== Pseudomonas putida Cytochrome c family protein (PP_5378) ==

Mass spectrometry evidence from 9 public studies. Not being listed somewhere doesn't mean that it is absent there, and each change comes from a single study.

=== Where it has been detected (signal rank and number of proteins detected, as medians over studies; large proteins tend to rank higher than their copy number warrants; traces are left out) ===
  cultured cells; #1100 of 2100 (8 studies, middle half 1100 to 1200)

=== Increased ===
  isoprenol vs no isoprenol [Pseudomonas putida KT2440 strain HGL0496 cultured in M9 glucose medium]: 1.7-fold (n=3)
  isoprenol vs no isoprenol [Pseudomonas putida KT2440 strain HGL0638 cultured in M9 glucose medium]: 2.2-fold (n=3)
  isoprenol vs no isoprenol [Pseudomonas putida KT2440 strain HGL0640 cultured in M9 glucose medium]: 2-fold (n=3)
  evolved strain LSM1 vs parental strain JE3692, both in glucose minimal medium [cells of engineered Pseudomonas putida KT2440 strains]: 4.5-fold (n=4)
  evolved strain LSM1 vs parental strain JE3692, both in high sugar mixture medium [cells of engineered Pseudomonas putida KT2440 strains]: 5.5-fold (n=4)
  CRISPRi PP_0368+PP_0812+PP_0814 vs control strain [Pseudomonas putida KT2440 CRISPRi strains engineered for isoprenol production]: 2.1-fold (n=3)
  CRISPRi PP_0812+PP_0813+PP_0814 vs control strain [Pseudomonas putida KT2440 CRISPRi strains engineered for isoprenol production]: 2.4-fold (n=3)
  CRISPRi PP_0812+PP_0813+PP_4189 vs control strain [Pseudomonas putida KT2440 CRISPRi strains engineered for isoprenol production]: 2-fold (n=3)
  gacA E197K and fabB L77P double mutant vs parental strain, both grown in 100 mM acetate [genome-reduced Pseudomonas putida KT2440 SEM1.4 cells grown on acetate minimal medium]: 4.2-fold (n=4)

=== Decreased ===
  p-coumarate added to D-alanine and L-malate vs D-alanine and L-malate alone [engineered Pseudomonas putida KT2440 strain grown in M9 minimal medium]: 2.1-fold (n=3)
  glucose with acetate vs glucose alone [Pseudomonas putida KT2440 wild-type strain cultures]: 2.9-fold (n=3)
  48 h vs 8 h in deepwell plates [Pseudomonas putida KT2440 engineered strain 2595]: 1.6-fold (n=3)
  24 h vs 8 h in tubes [Pseudomonas putida KT2440 engineered strain 2595]: 2.4-fold (n=3)
  48 h vs 8 h in tubes [Pseudomonas putida KT2440 engineered strain 2595]: 3.6-fold (n=3)
  CRISPRi of PP_0812, PP_0815 vs control strain [Pseudomonas putida KT2440 isoprenol-producing CRISPRi strains]: 3.6-fold (n=3)
  CRISPRi PP_0751+PP_4192 vs control strain [Pseudomonas putida KT2440 CRISPRi strains engineered for isoprenol production]: 2.3-fold (n=3)
  acetate vs glucose as sole carbon source [rhamnolipid-producing Pseudomonas putida JAG1 (KT2440 derivative) cells grown in M9 mineral medium]: 3.9-fold (n=5)